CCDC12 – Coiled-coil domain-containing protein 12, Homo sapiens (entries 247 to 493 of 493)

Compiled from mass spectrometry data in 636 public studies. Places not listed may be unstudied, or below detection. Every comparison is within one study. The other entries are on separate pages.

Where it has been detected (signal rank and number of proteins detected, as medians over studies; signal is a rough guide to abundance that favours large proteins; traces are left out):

- KARPAS-45 cells [no. 2200 of 3400 (1 study)]
- T24 cells [no. 3400 of 7700 (2 studies, 3200 to 3500)]
- SUP-T1 cells [no. 2100 of 3100 (1 study)]
- RKO cells [no. 3000 of 5900 (7 studies, 1700 to 3900)]
- HMC3 cells [no. 3400 of 8100 (2 studies, 2800 to 4100)]
- A1847 cells [no. 2500 of 4400 (1 study)]
- A549 cells [no. 3200 of 6900 (13 studies, middle half 2400 to 3700)]
- NCI-H838 cells [no. 2200 of 3100 (1 study)]
- PEER cells [no. 2200 of 3400 (1 study)]
- HCC1937 cells [no. 2500 of 4100 (1 study)]
- OVCAR-8 cells [no. 3100 of 6300 (2 studies, 2800 to 3400)]
- OMM2.5 cells [no. 2300 of 3400 (1 study)]
- 451Lu cells [no. 2500 of 4000 (1 study)]
- SK-N-BE(2) cells (Homo sapiens with Human alphaherpesvirus 3) [no. 2900 of 5600 (1 study)]
- A549 cells (Homo sapiens with Influenza B virus) [no. 2900 of 5300 (1 study)]
- PC-3 cells [no. 3300 of 7200 (6 studies, 2800 to 5400)]
- umbilical vein endothelial cells [no. 3000 of 5600 (2 studies, 2200 to 3700)]
- gastric cancer cell lines [no. 3400 of 7500 (1 study)]
- iPSC-derived microglia [no. 3200 of 6500 (1 study)]
- H4 cells [no. 2800 of 5100 (1 study)]
- SK-N-SH cells (Homo sapiens with Severe acute respiratory syndrome coronavirus 2) [no. 2700 of 4600 (1 study)]
- LNCaP cells [no. 3200 of 6600 (3 studies, 2200 to 6100)]
- Ewing sarcoma cells [no. 3400 of 7300 (1 study)]
- neuroblastoma cells [no. 2500 of 3800 (1 study)]
- HaCaT cells [no. 3400 of 7100 (4 studies, 1700 to 4400)]
- bone marrow plasma cells [no. 2600 of 4400 (2 studies, 2000 to 3300)]
- pancreatic neuroendocrine neoplasm [no. 3400 of 7000 (1 study)]
- iPSC-derived cardiomyocytes [no. 3200 of 6400 (4 studies, 2700 to 4300)]
- HT-29 cells [no. 3500 of 7500 (5 studies, 2300 to 4300)]
- metastatic pancreatic ductal adenocarcinoma tumor [no. 3400 of 7000 (1 study)]
- NCI-H2030 cells [no. 3200 of 6200 (1 study)]
- A-498 cells [no. 3500 of 7400 (1 study)]
- Flp-In 293 cells [no. 3500 of 7700 (1 study)]
- pericytes [no. 3300 of 6500 (1 study)]
- microglia [no. 3500 of 7200 (1 study)]
- fibroblasts [no. 3500 of 7300 (3 studies, 2500 to 4500)]
- AGS cells [no. 3000 of 5300 (3 studies, 1900 to 3600)]
- ML-2 cells [no. 3100 of 5800 (1 study)]
- glioblastoma cells [no. 3400 of 6800 (4 studies, 2400 to 6500)]
- VL-17A cells [no. 3200 of 6100 (1 study)]
- EA.hy926 cells [no. 3700 of 7900 (2 studies, 3500 to 3800)]
- mesenchymal stem cells [no. 3400 of 6900 (2 studies, 3000 to 3900)]
- iPSC-derived neural cells [no. 3800 of 8300 (1 study)]
- breast [no. 3200 of 5900 (1 study)]
- HK-2 cells (Homo sapiens with Severe acute respiratory syndrome coronavirus 2) [no. 2700 of 4300 (1 study)]
- HFFF2 cells (Homo sapiens with Human betaherpesvirus 5) [no. 3400 of 6800 (1 study)]
- BJ-5ta cells [no. 3300 of 6400 (1 study)]
- MDA-MB-468 cells [no. 3400 of 6700 (3 studies, 2600 to 3800)]
- A549-hACE2 cells [no. 3400 of 6700 (1 study)]
- kidney tubular epithelial cells [no. 4000 of 9200 (1 study)]
- iPSC-derived retinal pigment epithelium [no. 3600 of 7600 (1 study)]
- BEAS-2B cells [no. 3000 of 5100 (2 studies, 970 to 5000)]
- A549-hACE2 cells (Homo sapiens with Severe acute respiratory syndrome coronavirus 2) [no. 3400 of 6700 (1 study)]
- RH36 cells [no. 2700 of 4300 (1 study)]
- PNT1A cells [no. 3100 of 5300 (1 study)]
- iPSC-derived cardioids [no. 2900 of 4600 (1 study)]
- coronary artery endothelial cells [no. 2900 of 4800 (1 study)]
- WM239A cells [no. 3600 of 7200 (1 study)]
- K029A cells [no. 3500 of 6600 (1 study)]
- RCC4 cells [no. 3400 of 6300 (1 study)]
- HFFF-TERT fibroblasts (Homo sapiens with Human betaherpesvirus 5) [no. 3600 of 7000 (2 studies, 3500 to 3600)]
- pluripotent stem cell-derived neurons [no. 2700 of 4100 (1 study)]
- MDA-MB-231-LM2 cells [no. 3200 of 5600 (1 study)]
- germinal vesicle oocytes [no. 3300 of 6000 (1 study)]
- MCF10A cells [no. 3500 of 6800 (6 studies, 1700 to 4600)]
- THP-1 macrophages [no. 3100 of 5200 (4 studies, 2500 to 3300)]
- jejunal mucosa [no. 3500 of 6400 (1 study)]
- AML blasts [no. 3300 of 5800 (2 studies, 2500 to 4100)]
- NB1 cells [no. 4000 of 8300 (2 studies, 3500 to 4400)]
- colon goblet cells [no. 3600 of 6800 (1 study)]
- brain microvascular endothelial cells [no. 3200 of 5300 (3 studies, 1900 to 3700)]
- jejunal enteroids [no. 3600 of 6700 (1 study)]
- primary hepatocytes [no. 3200 of 5400 (2 studies, 2700 to 3700)]
- BT-20 cells [no. 4000 of 8100 (1 study)]
- iPSC-derived midbrain progenitor cells [no. 3600 of 6700 (1 study)]
- Huh7 cells (Homo sapiens with MERS coronavirus) [no. 3700 of 6900 (1 study)]
- H441 cells [no. 3900 of 7700 (2 studies, 3600 to 4300)]
- Burkitt lymphoma tumor [no. 3100 of 4900 (1 study)]
- dermal microvascular endothelial cells [no. 3700 of 6700 (2 studies, 3100 to 4300)]
- Hep3B2.1-7 cells [no. 3700 of 6600 (1 study)]
- N/TERT keratinocytes [no. 3100 of 4700 (1 study)]
- CD4+ CAR-T cells [no. 3200 of 5100 (1 study)]
- lentoid bodies [no. 4200 of 8700 (1 study)]
- NCI-H929 cells [no. 4200 of 8500 (1 study)]
- Calu-3 cells [no. 3900 of 7400 (2 studies, 3800 to 4100)]
- cultured cancer cells [no. 4200 of 8300 (1 study)]
- pleura [no. 3400 of 5500 (1 study)]
- SNU-423 cells [no. 3700 of 6600 (1 study)]
- BT-474 cells [no. 3400 of 5600 (3 studies, 2500 to 3800)]
- HLE-B3 cells [no. 3100 of 4600 (1 study)]
- SUM159PT cells [no. 3400 of 5600 (5 studies, 2300 to 3800)]
- luminal progenitor cells [no. 3500 of 5800 (1 study)]
- iPSC-derived macrophages [no. 4400 of 9100 (1 study)]
- A549 cells (Homo sapiens with Human adenovirus C serotype 5) [no. 3500 of 5600 (1 study)]
- LM3 cells [no. 3400 of 5300 (1 study)]
- kidney tubulointerstitium [no. 3900 of 6800 (1 study)]
- exocrine pancreas parenchyma [no. 3600 of 5900 (1 study)]
- retinal pigment epithelium [no. 4000 of 7100 (1 study)]
- hTERT RPE-1 cells [no. 4200 of 7800 (2 studies, 3300 to 5000)]
- ERα-CALUX cells [no. 3300 of 4700 (1 study)]
- iPSC-derived astrocytes (Homo sapiens with JC polyomavirus) [no. 4100 of 7600 (1 study)]
- HUVEC [no. 4200 of 7900 (2 studies, 2400 to 6000)]
- HFFF-TERT fibroblasts (Homo sapiens with human cytomegalovirus) [no. 4100 of 7300 (1 study)]
- HPAC cells [no. 3700 of 6100 (1 study)]
- MEG-01 cells [no. 4100 of 7400 (1 study)]
- iPSC-derived astrocytes [no. 3500 of 5200 (1 study)]
- lung adenocarcinoma cells [no. 4100 of 7100 (2 studies, 2300 to 5800)]
- esophagus [no. 3700 of 5900 (2 studies, 3700 to 3800)]
- Ishikawa cells [no. 4000 of 6800 (1 study)]
- Calu-3 cells (Homo sapiens with Severe acute respiratory syndrome coronavirus 2) [no. 4200 of 7400 (3 studies, 4000 to 4400)]
- U-87 MG cells [no. 4200 of 7400 (1 study)]
- THP-1 cells (Homo sapiens with Semliki Forest virus) [no. 3400 of 4900 (1 study)]
- pluripotent stem cells [no. 3700 of 5600 (1 study)]
- NCI-H292 cells [no. 3800 of 6000 (1 study)]
- cervical squamous cell carcinoma cells [no. 3900 of 6300 (1 study)]
- LGG275 astrocytoma cells [no. 3600 of 5300 (1 study)]
- ARPE-19 cells [no. 4500 of 8300 (1 study)]
- Caco-2 cells (Homo sapiens with Severe acute respiratory syndrome coronavirus 2) [no. 3600 of 5200 (3 studies, 1700 to 3600)]
- PSN1 cells [no. 4700 of 8900 (1 study)]
- MAST109 cells [no. 4700 of 8700 (1 study)]
- choroid plexus organoids [no. 4000 of 6300 (1 study)]
- HFFF2 cells [no. 4100 of 6700 (1 study)]
- endothelial colony forming cells [no. 4600 of 8300 (1 study)]
- SKOV3-IP1 cells [no. 4000 of 6300 (1 study)]
- DKFZ-BT40 cells [no. 3800 of 5600 (1 study)]
- colon [no. 3800 of 5600 (2 studies, 3000 to 4700)]
- astrocytes (Homo sapiens with Human immunodeficiency virus 1 with Severe acute respiratory syndrome coronavirus 2) [no. 3800 of 5600 (1 study)]
- jejunal enterocytes [no. 4000 of 6200 (1 study)]
- Flp-In T-REx 293 cells [no. 4700 of 8300 (1 study)]
- KCNR cells [no. 4800 of 8700 (1 study)]
- astrocytes (Homo sapiens with Severe acute respiratory syndrome coronavirus 2) [no. 3900 of 5600 (1 study)]
- HMy2.C1R cells [no. 4600 of 7700 (1 study)]
- fibroblasts (Homo sapiens with Murine respirovirus) [no. 4500 of 7300 (1 study)]
- melanoma [no. 4500 of 7400 (2 studies, 3800 to 5200)]
- cerebral organoids [no. 4300 of 6800 (3 studies, 3700 to 4700)]
- skin organoid epidermis [no. 4500 of 7100 (1 study)]
- induced neurons [no. 4800 of 7600 (3 studies, 1400 to 5200)]
- cancer-associated fibroblasts [no. 4400 of 6400 (1 study)]
- iPSC-derived neurons [no. 4700 of 7300 (4 studies, 1900 to 5300)]
- cholangiocytes [no. 4900 of 7500 (1 study)]
- Mast97 cells [no. 5300 of 8700 (1 study)]
- valve interstitial cells [no. 5200 of 7600 (1 study)]
- LS1034 cells [no. 5400 of 7900 (1 study)]

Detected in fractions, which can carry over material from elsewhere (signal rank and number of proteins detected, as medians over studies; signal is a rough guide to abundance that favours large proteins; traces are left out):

- HL-60 cells, nucleus [no. 260 of 1900 (1 study)]
- SU-DHL-5 cells, chromatin [no. 580 of 3400 (1 study)]
- HEK293 cells, Sarkosyl-soluble fraction [no. 770 of 3300 (1 study)]
- U2OS cells, chromatin [no. 980 of 3600 (2 studies, 810 to 1200)]
- HEK293T cells, microsomes [no. 1300 of 5600 (1 study)]
- HEK293F cells, nucleus [no. 1300 of 5100 (1 study)]
- SW480 cells, culture medium [no. 1400 of 5100 (1 study)]
- MDA-MB-231 cells, nucleus [no. 1300 of 4600 (1 study)]
- RPE1 cells, chromatin [no. 1400 of 4600 (1 study)]
- retina, RIPA buffer extract [no. 1300 of 4600 (1 study)]

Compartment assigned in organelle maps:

- nucleus [U2OS cells, NCI-H1568 cells, NCI-H1975 cells, NCI-H2009 cells, Flp-In 293 cells, HEK293 cells, iNeurons, CFBE41o- cells]

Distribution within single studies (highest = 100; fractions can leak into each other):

- haematopoietic and lymphoid cancer cell lines 100, autonomic ganglia cancer cell lines 51, upper aerodigestive tract cancer cell lines 50, large intestine cancer cell lines 49, down to thyroid cancer cells 22
- embryoid bodies 100, embryonic stem cells 93, foreskin fibroblasts 56
- NB4 cells 100, THP-1 cells 91, OCI-AML2 cells 82, OCI-AML5 cells 81, down to ML-2 cells 32
- Jurkat cells 100, HEK293T cells 83, SK-N-AS cells 69, CAL-33 cells 46
- HEK293T cells 100, HCT116 cells 78, U2OS cells 58, RPE1 cells 43
- AsPC-1 cells 100, HPAC cells 36, MIA PaCa-2 cells 29, Panc 10.05 cells 15, down to SW1990 cells 13
- NCI-H23 cells culture medium 100, NCI-H1975 cells culture medium 55, NCI-H1437 cells culture medium 25
- fractions of HEK293T cells: microsomes 100, REEP5-positive ER membrane vesicles 50, whole 35
- fractions of HEK293T cells: microsomes 100, SEC61b-positive ER membrane vesicles 57, whole 34

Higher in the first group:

- neoplastic parenchyma vs histologically healthy acinar parenchyma — microdissected parenchymal regions of pancreas from pancreatic ductal adenocarcinoma patients — 2-fold (n=9)
- invasive carcinoma vs FOXJ1-negative epithelium — laser-microdissected epithelial cells from human fallopian tube lesions and high-grade serous carcinoma — 1.5-fold (n=6)
- CCDC12 overexpression vs control — human HCT116 colon cancer cells — 2.8-fold (n=2)
- CB039 (24 h) vs DMSO — human HCT-116 colon cancer cells — 1.6-fold (n=4)
- CB093 (24 h) vs DMSO — human HCT-116 colon cancer cells — 1.7-fold (n=4)
- AAV5 triple transfection (72 h) vs mock transfection — human FreeStyle 293-F (HEK293) suspension cells — 2.8-fold (n=3)
- iPSC 201B7 vs parental dermal fibroblasts — human induced pluripotent stem cells 201B7 vs human dermal fibroblasts HDF1388 in culture — 2.5-fold (n=3)
- 1000 nM PTN vs untreated — human iPSC-derived microglia-like cells — 1.7-fold (n=4)
- chronic BRAF-inhibitor resistant vs parental, both DMSO-treated — human K029A melanoma cells — 1.4-fold (n=3)
- 12 h after enzymatic dissociation vs undissociated monolayer — human induced pluripotent stem cell-derived retinal pigment epithelium monolayers — 1.3-fold (n=3)

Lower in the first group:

- 6 Gy irradiation (48 h) vs untreated, in PBRM1 knockout cells — human 1BR3-hTERT immortalized fibroblasts — 1.5-fold (n=2)
- EBV infection (7 days) vs uninfected — primary B cells isolated from human peripheral blood and cultured — 1.5-fold (n=3)
- EBV infection (14 days) vs uninfected — primary B cells isolated from human peripheral blood and cultured — 1.7-fold (n=3)
- EBV infection (28 days) vs uninfected — primary B cells isolated from human peripheral blood and cultured — 1.8-fold (n=3)
- cortical organoids (IDMA medium) vs undifferentiated iPSCs — 10-week cortical organoids differentiated from human induced pluripotent stem cells vs human induced pluripotent stem cells (UCLiOO017-A-1 line) — 1.9-fold (n=3)
- doxycycline-induced EWSR1-FLI1 knockdown vs untreated — human EW-7 Ewing sarcoma cells with doxycycline-inducible EWSR1-FLI1 shRNA — 1.7-fold (n=3)
- gefitinib-resistant HCC827/GR vs parental HCC827 — human HCC827 lung adenocarcinoma cells — 1.6-fold (n=3)
- 25 µM mitragynine (24 h) vs DMSO vehicle — human HT-29 colorectal adenocarcinoma cells — 2-fold (n=5)
- MERS-CoV infection (24 h) vs mock — human Huh7 hepatoma cells — 1.8-fold (n=3)
- day 7 vs day 0 of differentiation — human imBMEP-A immortalized bone marrow erythroid progenitor cells — 1.7-fold (n=8)
- day 8 vs day 0 of neuronal differentiation — H9 human embryonic stem cells differentiating into induced neurons by NGN2 induction — 1.3-fold (n=2)
- day 10 vs day 0 of neuronal differentiation — H9 human embryonic stem cells differentiating into induced neurons by NGN2 induction — 1.4-fold (n=2)
- day 7 of neuronal induction vs undifferentiated iPSCs — human iPSC-derived cells carrying doxycycline-inducible NGN2, cultured feeder-free — 3.2-fold (n=3)
- day 14 of neuronal induction vs undifferentiated iPSCs — human iPSC-derived cells carrying doxycycline-inducible NGN2, cultured feeder-free — 2.8-fold (n=3)
- day 17 of differentiation vs day 0 — human induced pluripotent stem cells differentiated into keratinocytes in culture — 1.5-fold (n=5)
- day 7 of neuronal differentiation vs undifferentiated iPSCs — human KOLF2.1J iPSCs differentiated into neurons in culture — 2.1-fold (n=5)
- day 10 of neuronal differentiation vs undifferentiated iPSCs — human KOLF2.1J iPSCs differentiated into neurons in culture — 3.3-fold (n=5)
- day 14 of neuronal differentiation vs undifferentiated iPSCs — human KOLF2.1J iPSCs differentiated into neurons in culture — 5.4-fold (n=5)
- day 21 of neuronal differentiation vs undifferentiated iPSCs — human KOLF2.1J iPSCs differentiated into neurons in culture — 5-fold (n=5)
- day 28 of neuronal differentiation vs undifferentiated iPSCs — human KOLF2.1J iPSCs differentiated into neurons in culture — 2.4-fold (n=5)
- day 11 of differentiation vs day 0 iPSCs — human Ff-I01 iPSCs differentiated into hepatocyte-like cells in 2D culture — 1.4-fold (n=3)
- day 13 of differentiation vs day 0 iPSCs — human Ff-I01 iPSCs differentiated into hepatocyte-like cells in 2D culture — 1.8-fold (n=3)
- day 17 of differentiation vs day 0 iPSCs — human Ff-I01 iPSCs differentiated into hepatocyte-like cells in 2D culture — 1.7-fold (n=2)
- day 21 of differentiation vs day 0 iPSCs — human Ff-I01 iPSCs differentiated into hepatocyte-like cells in 2D culture — 2.4-fold (n=3)
- apical-out suspension culture vs Matrigel culture, both in differentiation medium for 6 days — human jejunal enteroids derived from adult stem cells — 2.9-fold (n=4)
- ATP6V1E1 knockdown vs non-targeting control — lysosomes isolated by Lyso-IP from human K562 CRISPRi cells (total lysosomal extract) — 2.4-fold (n=3)
- hypoxia (1% O2, 48 h) then 5-day normoxic recovery vs normoxia at day 25 — iPSC-derived kidney organoids at day 25 of differentiation — 1.8-fold (n=4)
- differentiation day 3 (72 h) vs proliferating myoblasts (day -1) — immortalized human KM155C25 skeletal muscle satellite cells — 1.3-fold (n=3)
- differentiation day 4 (96 h) vs proliferating myoblasts (day -1) — immortalized human KM155C25 skeletal muscle satellite cells — 1.6-fold (n=3)
- compound T (48 h) vs DMSO — human LNCaP cells — 1.5-fold (n=3)
- co-culture with neural progenitor cells vs spheroids alone — human MCF-7 breast cancer cells FACS-sorted from 3D spheroids — 1.9-fold (n=4)
- palbociclib (7 days) vs DMSO, in serum-containing medium — human MDA-MB-231 breast cancer cells — 2.9-fold (n=2)
- palbociclib (7 days) vs DMSO, serum-free medium for the last 24 h — human MDA-MB-231 breast cancer cells — 2.6-fold (n=3)
- actinomycin D (18 h) vs untreated — human MDA-MB-231 breast cancer cells — 1.6-fold (n=5)
- dexamethasone plus spironolactone 10 µM vs solvent control — human MM1.S multiple myeloma cells — 1.6-fold (n=4)
- day 10 vs day 1 of differentiation, with IGF1 — primary human myotubes differentiated in culture from skeletal muscle myoblasts in serum-free medium — 1.7-fold (n=4)
- RMC-7977 (168 h) vs DMSO — human PANC-1 pancreatic cancer cells — 1.6-fold (n=3)
- day 3 vs day 0 of neuronal induction, 2D culture — human ReNcell neural stem cells differentiated into neurons — 1.6-fold (n=2)
- day 8 vs day 0 of neuronal induction, 2D culture — human ReNcell neural stem cells differentiated into neurons — 1.7-fold (n=2)
- day 18 vs day 0 of neuronal induction, 2D culture — human ReNcell neural stem cells differentiated into neurons — 2.4-fold (n=2)
- day 3 vs day 0 of neuronal induction, 3D culture — human ReNcell neural stem cells differentiated into neurons — 1.6-fold (n=2); this study has 2 more such comparisons
- palbociclib 6 days vs 2 days — human RPE1 cells arrested in G1 with palbociclib — 1.4-fold (n=3)
- palbociclib alone (enlarged) vs palbociclib plus Torin1 for 6 days — human RPE1 cells arrested in G1 with palbociclib — 1.7-fold (n=3)
- enlarged cells vs contact-inhibited cells, both in palbociclib for 6 days — human RPE1 cells arrested in G1 with palbociclib — 1.6-fold (n=3)
- day 90 vs day 60 — intact dorsal forebrain-enriched telencephalic organoids grown from human H9 embryonic stem cells — 1.4-fold (n=3)
- 20 nm ammonium gold nanoparticles (15 µg/mL, 24 h) vs untreated — undifferentiated human THP-1 monocytic cells — 4.3-fold (n=3)
- PMA-differentiated M0 macrophages vs undifferentiated THP-1 monocytes — PMA-differentiated human THP-1 macrophages vs human THP-1 cells — 1.9-fold (n=3)
- prostratin vs untreated — human U1 promonocytic cells latently infected with HIV-1 — 1.3-fold (n=3)
- DON vs untreated — human U1 promonocytic cells latently infected with HIV-1 — 1.5-fold (n=3)
- DON plus prostratin vs untreated — human U1 promonocytic cells latently infected with HIV-1 — 1.5-fold (n=3)
- DON vs untreated — human U937 promonocytic cells — 1.6-fold (n=3)
- DON plus prostratin vs untreated — human U937 promonocytic cells — 1.8-fold (n=3)
- aging vs control — human WI-38 fibroblast cells — 2.6-fold

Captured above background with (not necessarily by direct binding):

- DHX15 pull-down vs control IgG — immunoprecipitates from cultured human cells carrying a control Renilla sgRNA — 2.7-fold (n=3)
- BirA*-ARGLU1 pull-down vs BirA* alone, both vehicle-treated — BioID streptavidin pull-downs of BirA*-ARGLU1 from human Flp-In T-REx 293 cells vs streptavidin pull-downs of BirA* control from human Flp-In T-REx 293 cells — quantified only in ARGLU1 vehicle (n=2)
- EYA4-APEX vs cytosolic APEX — APEX proximity-labelling streptavidin pull-downs from human HEK293 cells expressing mu-opioid receptor — 4.7-fold (n=3)
- full-length RNPS1-UltraID vs NLS-UltraID control — streptavidin pull-downs of biotinylated proteins from human HEK293 Flp-In T-REx cells expressing Myc-UltraID constructs — quantified only in RNPS1 full-length (n=4)
- LCA5 pull-down vs RAF1 control pull-down, in TTC30A/B double knockout cells — Strep/FLAG-tag pull-downs from human HEK293T cells — quantified only in double-KO LCA5 (n=4)
- anti-FUS IP vs anti-Flag control IP, wild-type, arsenite-stressed — immunoprecipitates from human induced pluripotent stem cells — quantified only in WT arsenite FUS IP (n=3)
- ARNTL pull-down vs IgG, cells treated with enzalutamide for 48 h — RIME pull-downs from human LNCaP prostate cancer cells — quantified only in ARNTL enzalutamide (n=4)
- SRSF7-GFP pull-down vs GFP alone, both with DMSO-free untreated cells — anti-GFP pull-downs from human MDA-MB-231 cells expressing SRSF7-GFP vs anti-GFP pull-downs from human MDA-MB-231 cells expressing GFP — 15-fold (n=4)
- Flag-Tet2CD pull-down vs empty vector pull-down — anti-FLAG pull-downs from human SW480 colon cancer cells — quantified only in SW480 Tet2CD (n=3, technical repeats)
- HA-RPB3 pull-down vs untagged control pull-down — anti-HA pull-downs of the chromatin fraction from human U2OS SPT6-AID cells — 2.1-fold (n=3)

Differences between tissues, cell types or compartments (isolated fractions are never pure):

- nucleus vs cytosol, resting cells — Homo sapiens CD4+ T cells — 2.7-fold higher (n=3)
- nucleus vs cytoplasm in mock-infected cells — Homo sapiens cultured cells — 12-fold higher (n=4)
- foreskin fibroblasts vs H9 embryonic stem cells — Homo sapiens — 1.6-fold lower (n=3)
- foreskin fibroblasts vs HS980 embryonic stem cells — Homo sapiens — 1.5-fold lower (n=3)
- nuclear fraction vs cytoplasmic fraction — Homo sapiens HEK293F cells — 5.1-fold higher (n=4)
- microsomes vs cell lysate — human HEK293T cells expressing cleavable epitope-tagged REEP5 — 2.8-fold higher (n=3)
- microsomes vs cell lysate — human HEK293T cells expressing cleavable epitope-tagged SEC61b — 2.6-fold higher (n=3)
- ductal organoids vs exocrine tissue — Homo sapiens — 2.9-fold lower (n=2)

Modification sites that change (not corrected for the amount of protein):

- S149 phosphorylation (Q8WUD4): 10% serum (10 min) vs untreated — human BT-474 cells — 11-fold higher (n=4)
- S149 phosphorylation (Q8WUD4): 10% serum (10 min) vs untreated — human ML-1 cells — 5.9-fold higher (n=4)
- S149 phosphorylation (Q8WUD4): 8 days vs 0 min of differentiation — human pluripotent stem cells differentiating into cerebral organoids — 1.3-fold higher (n=4)